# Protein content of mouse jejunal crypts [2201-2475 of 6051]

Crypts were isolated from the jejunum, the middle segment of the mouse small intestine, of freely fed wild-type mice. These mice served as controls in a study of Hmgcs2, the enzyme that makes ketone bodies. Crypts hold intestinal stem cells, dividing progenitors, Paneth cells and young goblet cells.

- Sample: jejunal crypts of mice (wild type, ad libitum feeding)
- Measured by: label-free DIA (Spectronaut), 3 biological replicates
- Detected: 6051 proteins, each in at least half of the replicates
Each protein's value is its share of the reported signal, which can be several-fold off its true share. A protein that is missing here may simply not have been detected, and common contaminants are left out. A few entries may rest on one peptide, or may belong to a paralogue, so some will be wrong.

gene,accession,protein_name,abundance (ppm)
Denr,Q9CQJ6,Density-regulated protein,66
Ppp2r3c,Q9JK24,Serine/threonine-protein phosphatase 2A regulatory subunit B'' subunit gamma,66
Kpna2,P52293,Importin subunit alpha-1,66
Aqr,Q8CFQ3,RNA helicase aquarius,66
Swap70,Q6A028,Switch-associated protein 70,66
Sec24a,Q3U2P1,Protein transport protein Sec24A,66
Mix23,Q8R3Q6,Protein MIX23,66
Atp13a3,Q5XF89,Polyamine-transporting ATPase 13A3,66
Srp9,P49962,Signal recognition particle 9 kDa protein,66
Ppp3ca,P63328,Protein phosphatase 3 catalytic subunit alpha,66
Cant1,Q8VCF1,Soluble calcium-activated nucleotidase 1,66
Dcakd,Q8BHC4,Dephospho-CoA kinase domain-containing protein,66
Guk1,Q64520,Guanylate kinase,66
Gspt1,Q8R050,Eukaryotic peptide chain release factor GTP-binding subunit ERF3A,66
Mpp1,P70290,55 kDa erythrocyte membrane protein,66
Mrpl9,Q99N94,Large ribosomal subunit protein bL9m,66
Mcfd2,Q8K5B2,Multiple coagulation factor deficiency protein 2 homolog,66
Snx5,Q9D8U8,Sorting nexin-5,66
Gstm1,P10649,Glutathione S-transferase Mu 1,66
Lsm12,Q9D0R8,Protein LSM12,66
Tjp3,Q9QXY1,Tight junction protein ZO-3,65
Rprd1b,Q9CSU0,Regulation of nuclear pre-mRNA domain-containing protein 1B,65
Sf1,Q64213,Splicing factor 1,65
Vrk1,Q80X41,Serine/threonine-protein kinase VRK1,65
Pfdn5,Q9WU28,Prefoldin subunit 5,65
Ubxn8,Q9QZ49,UBX domain-containing protein 8,65
Rbm7,Q9CQT2,RNA-binding protein 7,65
L1cam,P11627,Neural cell adhesion molecule L1,65
Polr1h,Q791N7,DNA-directed RNA polymerase I subunit RPA12,65
Plk1,Q07832,Serine/threonine-protein kinase PLK1,65
Micu2,Q8CD10,"Calcium uptake protein 2, mitochondrial",65
Erg28,Q9ERY9,Ergosterol biosynthetic protein 28 homolog,65
Dhrs1,Q99L04,Dehydrogenase/reductase SDR family member 1,65
Gnas,P63094,Guanine nucleotide-binding protein G(s) subunit alpha isoforms short,65
Skt,A2AQ25,Sickle tail protein,65
Mavs,Q8VCF0,Mitochondrial antiviral-signaling protein,65
Slmap,Q3URD3,Sarcolemmal membrane-associated protein,65
Slc27a4,Q91VE0,Long-chain fatty acid transport protein 4,65
Scfd1,Q8BRF7,Sec1 family domain-containing protein 1,65
Chmp1a,Q921W0,Charged multivesicular body protein 1a,65
Polr2e,Q80UW8,"DNA-directed RNA polymerases I, II, and III subunit RPABC1",65
Numb,Q9QZS3,Protein numb homolog,65
Srsf9,Q9D0B0,Serine/arginine-rich splicing factor 9,65
Spin1,Q61142,Spindlin-1,65
Adi1,Q99JT9,Acireductone dioxygenase,65
Dpep1,P31428,Dipeptidase 1,64
Rps6ka3,P18654,Ribosomal protein S6 kinase alpha-3,64
Stx4,P70452,Syntaxin-4,64
Tbcc,Q8VCN9,Tubulin-specific chaperone C,64
Rnase4,Q9JJH1,Ribonuclease 4,64
Mbd2,Q9Z2E1,Methyl-CpG-binding domain protein 2,64
Ptgr2,Q8VDQ1,Prostaglandin reductase 2,64
Snap23,O09044,Synaptosomal-associated protein 23,64
Igf2r,Q07113,Cation-independent mannose-6-phosphate receptor,64
P01723,P01723,Ig lambda-1 chain V region,64
Rimoc1,Q8BR90,RAB7A-interacting MON1-CCZ1 complex subunit 1,64
Wasl,Q91YD9,Actin nucleation-promoting factor WASL,64
Vps11,Q91W86,Vacuolar protein sorting-associated protein 11 homolog,64
Emd,O08579,Emerin,64
H2-K1,P01901,"H-2 class I histocompatibility antigen, K-B alpha chain",64
Sco1,Q5SUC9,"Protein SCO1 homolog, mitochondrial",64
Nup58,Q8R332,Nucleoporin p58/p45,64
Fam98a,Q3TJZ6,Protein FAM98A,64
Eral1,Q9CZU4,"GTPase Era, mitochondrial",64
Jtb,O88824,Protein JTB,64
Gusb,P12265,Beta-glucuronidase,64
Vbp1,P61759,Prefoldin subunit 3,64
Hectd3,Q3U487,E3 ubiquitin-protein ligase HECTD3,64
Prpf38a,Q4FK66,Pre-mRNA-splicing factor 38A,64
Pnpla6,Q3TRM4,Patatin-like phospholipase domain-containing protein 6,64
Pus1,Q9WU56,Pseudouridylate synthase 1 homolog,64
Mrpl2,Q9D773,Large ribosomal subunit protein uL2m,64
Iscu,Q9D7P6,Iron-sulfur cluster assembly enzyme ISCU,64
Eif2b1,Q99LC8,Translation initiation factor eIF2B subunit alpha,64
Ptpn6,P29351,Tyrosine-protein phosphatase non-receptor type 6,63
Sema4b,Q62179,Semaphorin-4B,63
Adpgk,Q8VDL4,ADP-dependent glucokinase,63
Cpne1,Q8C166,Copine-1,63
Ces1d,Q8VCT4,Carboxylesterase 1D,63
Slc4a4,O88343,Electrogenic sodium bicarbonate cotransporter 1,63
Xylb,Q3TNA1,Xylulose kinase,63
Fermt1,P59113,Fermitin family homolog 1,63
Macf1,Q9QXZ0,"Microtubule-actin cross-linking factor 1, isoforms 1/2/3/4",63
Atg3,Q9CPX6,Ubiquitin-like-conjugating enzyme ATG3,63
Mpc1,P63030,Mitochondrial pyruvate carrier 1,63
Eps8l2,Q99K30,Epidermal growth factor receptor kinase substrate 8-like protein 2,63
Man2b1,O09159,Lysosomal alpha-mannosidase,63
Polr2i,P60898,DNA-directed RNA polymerase II subunit RPB9,63
Ppp1r14b,Q62084,Protein phosphatase 1 regulatory subunit 14B,63
Bckdha,P50136,"2-oxoisovalerate dehydrogenase subunit alpha, mitochondrial",63
Ldah,Q8BVA5,Lipid droplet-associated hydrolase,63
Abcd3,P55096,ATP-binding cassette sub-family D member 3,63
Mrps31,Q61733,Small ribosomal subunit protein mS31,63
Ca12,Q8CI85,Carbonic anhydrase 12,63
Lage3,Q9CR70,EKC/KEOPS complex subunit Lage3,63
Thoc3,Q8VE80,THO complex subunit 3,63
Mrps15,Q9DC71,Small ribosomal subunit protein uS15m,63
Tax1bp1,Q3UKC1,Tax1-binding protein 1 homolog,63
Trmt10c,Q3UFY8,tRNA methyltransferase 10 homolog C,63
Lgals1,P16045,Galectin-1,63
Cers6,Q8C172,Ceramide synthase 6,63
Cyp24a1,Q64441,"1,25-dihydroxyvitamin D(3) 24-hydroxylase, mitochondrial",63
Rfc4,Q99J62,Replication factor C subunit 4,63
Fdxr,Q61578,"NADPH:adrenodoxin oxidoreductase, mitochondrial",62
Opa3,Q505D7,Optic atrophy 3 protein homolog,62
Ube2d3/Ube2d2,P61079,Ubiquitin-conjugating enzyme E2 D3,62
Scarb2,O35114,Lysosome membrane protein 2,62
Plrg1,Q922V4,Pleiotropic regulator 1,62
Dnm2,P39054,Dynamin-2,62
Tiprl,Q8BH58,TIP41-like protein,62
Grb7,Q03160,Growth factor receptor-bound protein 7,62
Ca2,P00920,Carbonic anhydrase 2,62
Timmdc1,Q8BUY5,"Complex I assembly factor TIMMDC1, mitochondrial",62
Gtpbp1,O08582,GTP-binding protein 1,62
Strbp,Q91WM1,Spermatid perinuclear RNA-binding protein,62
Cyp20a1,Q8BKE6,Cytochrome P450 20A1,62
Aaas,P58742,Aladin,62
Pfdn2,O70591,Prefoldin subunit 2,62
Ufd1,P70362,Ubiquitin recognition factor in ER-associated degradation protein 1,62
Pdhx,Q8BKZ9,"Pyruvate dehydrogenase protein X component, mitochondrial",62
Nedd4,P46935,E3 ubiquitin-protein ligase NEDD4,62
Gak,Q99KY4,Cyclin-G-associated kinase,62
Coq8a,Q60936,"Atypical kinase COQ8A, mitochondrial",62
Lancl1,O89112,Glutathione S-transferase LANCL1,62
Ykt6,Q9CQW1,Synaptobrevin homolog YKT6,62
Wrnip1,Q91XU0,ATPase WRNIP1,62
Stx17,Q9D0I4,Syntaxin-17,62
Dennd4c,A6H8H2,DENN domain-containing protein 4C,62
Chmp1b1,Q99LU0,Charged multivesicular body protein 1B1,62
Rnaseh2a,Q9CWY8,Ribonuclease H2 subunit A,62
Kdsr,Q6GV12,3-ketodihydrosphingosine reductase,62
Fads1,Q920L1,Acyl-CoA (8-3)-desaturase,62
Svip,Q3UZP4,Small VCP/p97-interacting protein,62
Rras2,P62071,Ras-related protein R-Ras2,62
Ciao2a,Q9DCL2,Cytosolic iron-sulfur assembly component 2A,62
Cbfb,Q08024,Core-binding factor subunit beta,61
Nr2f6,P43136,Nuclear receptor subfamily 2 group F member 6,61
Mrps12,O35680,Small ribosomal subunit protein uS12m,61
Ipo5,Q8BKC5,Importin-5,61
Aprt,P08030,Adenine phosphoribosyltransferase,61
Pds5a,Q6A026,Sister chromatid cohesion protein PDS5 homolog A,61
Enoph1,Q8BGB7,Enolase-phosphatase E1,61
Selenot,P62342,Thioredoxin reductase-like selenoprotein T,61
Ncbp3,Q8BZR9,Nuclear cap-binding protein subunit 3,61
Flnc,Q8VHX6,Filamin-C,61
Coq4,Q8BGB8,"Ubiquinone biosynthesis protein COQ4 homolog, mitochondrial",61
Snrpa,Q62189,U1 small nuclear ribonucleoprotein A,61
Lnpk,Q7TQ95,Endoplasmic reticulum junction formation protein lunapark,61
Cdk2,P97377,Cyclin-dependent kinase 2,61
Zyx,Q62523,Zyxin,61
Acnat1,A2AKK5,Acyl-coenzyme A amino acid N-acyltransferase 1,61
Bag3,Q9JLV1,BAG family molecular chaperone regulator 3,61
Cops4,O88544,COP9 signalosome complex subunit 4,61
Mark2,Q05512,Serine/threonine-protein kinase MARK2,61
Kras,P32883,GTPase KRas,61
Myo18a,Q9JMH9,Unconventional myosin-XVIIIa,61
Hmgn1,P18608,Non-histone chromosomal protein HMG-14,61
Nmral1,Q8K2T1,NmrA-like family domain-containing protein 1,61
Zfyve26,Q5DU37,Zinc finger FYVE domain-containing protein 26,61
Rigi,Q6Q899,Antiviral innate immune response receptor RIG-I,61
Lsp1,P19973,Lymphocyte-specific protein 1,61
Scamp2,Q9ERN0,Secretory carrier-associated membrane protein 2,61
Ube2b,P63147,Ubiquitin-conjugating enzyme E2 B,61
Snrpc,Q62241,U1 small nuclear ribonucleoprotein C,60
Actr1a,P61164,Alpha-centractin,60
Cox19,Q8K0C8,Cytochrome c oxidase assembly protein COX19,60
Dynll1,P63168,"Dynein light chain 1, cytoplasmic",60
Fam114a2,Q8VE88,Protein FAM114A2,60
Atp6v1d,P57746,V-type proton ATPase subunit D,60
Ppfia2,Q8BSS9,Liprin-alpha-2,60
Slc7a8,Q9QXW9,Large neutral amino acids transporter small subunit 2,60
Wdr82,Q8BFQ4,WD repeat-containing protein 82,60
Ddx41,Q91VN6,Probable ATP-dependent RNA helicase DDX41,60
Wdr77,Q99J09,Methylosome protein WDR77,60
Luc7l3,Q5SUF2,Luc7-like protein 3,60
Ldlr,P35951,Low-density lipoprotein receptor,60
Acot1,O55137,Acyl-coenzyme A thioesterase 1,60
Fam241b,Q9D882,Protein FAM241B,60
Dock11,A2AF47,Dedicator of cytokinesis protein 11,60
Ero1a,Q8R180,ERO1-like protein alpha,60
Bckdk,O55028,Branched-chain alpha-ketoacid dehydrogenase kinase,60
Cul5,Q9D5V5,Cullin-5,60
Cstf1,Q99LC2,Cleavage stimulation factor subunit 1,60
Erlec1,Q8VEH8,Endoplasmic reticulum lectin 1,60
Ube4a,E9Q735,Ubiquitin conjugation factor E4 A,60
Sting1,Q3TBT3,Stimulator of interferon genes protein,60
Macrod1,Q922B1,ADP-ribose glycohydrolase MACROD1,60
Imp3,Q921Y2,U3 small nucleolar ribonucleoprotein protein IMP3,60
Asns,Q61024,Asparagine synthetase [glutamine-hydrolyzing],60
Chchd1,Q9CQA6,Small ribosomal subunit protein mS37,60
Arhgap17,Q3UIA2,Rho GTPase-activating protein 17,60
Camk2d,Q6PHZ2,Calcium/calmodulin-dependent protein kinase type II subunit delta,60
Cnot3,Q8K0V4,CCR4-NOT transcription complex subunit 3,60
Psmb3,Q9R1P1,Proteasome subunit beta type-3,60
Tubb2b,Q9CWF2,Tubulin beta-2B chain,60
Supt5h,O55201,Transcription elongation factor SPT5,60
Bles03,Q8VD62,UPF0696 protein C11orf68 homolog,60
Decr2,Q9WV68,"Peroxisomal 2,4-dienoyl-CoA reductase [(3E)-enoyl-CoA-producing]",60
Ik,Q9Z1M8,Protein Red,59
Tom1l2,Q5SRX1,TOM1-like protein 2,59
Bag6,Q9Z1R2,Large proline-rich protein BAG6,59
Cndp2,Q9D1A2,Cytosolic non-specific dipeptidase,59
Adrm1,Q9JKV1,Proteasomal ubiquitin receptor ADRM1,59
Mboat7,Q8CHK3,Membrane-bound acylglycerophosphatidylinositol O-acyltransferase MBOAT7,59
Naip2,Q9QUK4,Baculoviral IAP repeat-containing protein 1b,59
Mrpl22,Q8BU88,Large ribosomal subunit protein uL22m,59
Pls3,Q99K51,Plastin-3,59
Elp1,Q7TT37,Elongator complex protein 1,59
Triap1,Q9D8Z2,TP53-regulated inhibitor of apoptosis 1,59
Cgref1,Q8R1U2,Cell growth regulator with EF hand domain protein 1,59
Dffa,O54786,DNA fragmentation factor subunit alpha,59
Nit1,Q8VDK1,Deaminated glutathione amidase,59
Rala,P63321,Ras-related protein Ral-A,59
Tmem230,Q8CIB6,Transmembrane protein 230,59
Clcc1,Q99LI2,Chloride channel CLIC-like protein 1,59
Vamp7,P70280,Vesicle-associated membrane protein 7,59
Sptlc1,O35704,Serine palmitoyltransferase 1,59
Tsg101,Q61187,Tumor susceptibility gene 101 protein,59
Mrpl55,Q9CZ83,Large ribosomal subunit protein mL55,59
Dio1,Q61153,Type I iodothyronine deiodinase,59
Tmt1b,Q9DD20,Thiol S-methyltransferase TMT1B,59
Rfc1,P35601,Replication factor C subunit 1,59
Abr,Q5SSL4,Active breakpoint cluster region-related protein,59
Mapk6,Q61532,Mitogen-activated protein kinase 6,59
Tpd52,Q62393,Tumor protein D52,59
Inpp5k,Q8C5L6,Inositol polyphosphate 5-phosphatase K,59
Huwe1,Q7TMY8,E3 ubiquitin-protein ligase HUWE1,59
Pals2,Q9JLB0,Protein PALS2,59
Scfd2,Q8BTY8,Sec1 family domain-containing protein 2,59
Lamtor5,Q9D1L9,Ragulator complex protein LAMTOR5,58
Cd177,Q8R2S8,CD177 antigen,58
Dcaf7,P61963,DDB1- and CUL4-associated factor 7,58
Fam136a,Q9CR98,Protein FAM136A,58
Psmg1,Q9JK23,Proteasome assembly chaperone 1,58
Strn,O55106,Striatin,58
Prpf31,Q8CCF0,U4/U6 small nuclear ribonucleoprotein Prp31,58
Gcc2,Q8CHG3,GRIP and coiled-coil domain-containing protein 2,58
Galnt5,Q8C102,Polypeptide N-acetylgalactosaminyltransferase 5,58
Trim31,Q8R0K2,E3 ubiquitin-protein ligase TRIM31,58
Afg1l,Q3V384,AFG1-like ATPase,58
Rabif,Q91X96,Guanine nucleotide exchange factor MSS4,58
Hk1,P17710,Hexokinase-1,58
Chn1,Q91V57,N-chimaerin,58
Adprh,P54923,ADP-ribosylhydrolase ARH1,58
Csad,Q9DBE0,Cysteine sulfinic acid decarboxylase,58
Gda,Q9R111,Guanine deaminase,58
Cybc1,Q3TYS2,Cytochrome b-245 chaperone 1,58
Coa6,Q8BGD8,Cytochrome c oxidase assembly factor 6 homolog,58
Ppm1b,P36993,Protein phosphatase 1B,58
Nxf1,Q99JX7,Nuclear RNA export factor 1,58
Ero1b,Q8R2E9,ERO1-like protein beta,58
Necap2,Q9D1J1,Adaptin ear-binding coat-associated protein 2,58
Rab6a,P35279,Ras-related protein Rab-6A,58
Hpcal1,P62748,Hippocalcin-like protein 1,58
Sltm,Q8CH25,SAFB-like transcription modulator,58
Pals1,Q9JLB2,Protein PALS1,57
Rab3d,P35276,Ras-related protein Rab-3D,57
Map2k2,Q63932,Dual specificity mitogen-activated protein kinase kinase 2,57
Cul3,Q9JLV5,Cullin-3,57
Mettl9,Q9EPL4,Protein-L-histidine N-pros-methyltransferase,57
H2-DMa,P28078,"Class II histocompatibility antigen, M alpha chain",57
Rida,P52760,2-iminobutanoate/2-iminopropanoate deaminase,57
Vps4b,P46467,Vacuolar protein sorting-associated protein 4B,57
Naxd,Q9CZ42,ATP-dependent (S)-NAD(P)H-hydrate dehydratase,57
Sh3bgrl,Q9JJU8,Adapter Sh3bgrl,57
Isoc2a,P85094,Isochorismatase domain-containing protein 2A,57
Tmlhe,Q91ZE0,"Trimethyllysine dioxygenase, mitochondrial",57
Slc67a1,Q78KK3,Solute carrier family 22 member 18,57
Fam107b,Q3TGF2,Protein FAM107B,57
Bysl,O54825,Bystin,57
Gmfb,Q9CQI3,Glia maturation factor beta,57
Dnajc1,Q61712,DnaJ homolog subfamily C member 1,57
Anapc11,Q9CPX9,Anaphase-promoting complex subunit 11,57
Prrc1,Q3UPH1,Protein PRRC1,57
Naa40,Q8VE10,N-alpha-acetyltransferase 40,57